**PA14_14060 – Putative long-chain-fatty-acid-CoA ligase in Pseudomonas aeruginosa**

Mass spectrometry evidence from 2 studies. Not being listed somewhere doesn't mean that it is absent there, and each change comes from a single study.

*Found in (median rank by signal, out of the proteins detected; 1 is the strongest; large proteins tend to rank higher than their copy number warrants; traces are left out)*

- cultured cells; rank 2300 of 4400 (1 study)

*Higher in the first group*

- transition to carbon starvation (immediately after switch) vs 48 h nitrogen starvation — Pseudomonas aeruginosa UCBPP-PA14 cells in MOPS minimal medium — 6.4x (n=4)
- 24 h carbon starvation (after nitrogen starvation) vs 48 h nitrogen starvation — Pseudomonas aeruginosa UCBPP-PA14 cells in MOPS minimal medium — 5.9x (n=4)
- 10 h vs 1 h of growth — Pseudomonas aeruginosa PA14 liquid cultures — 1.7x (n=4)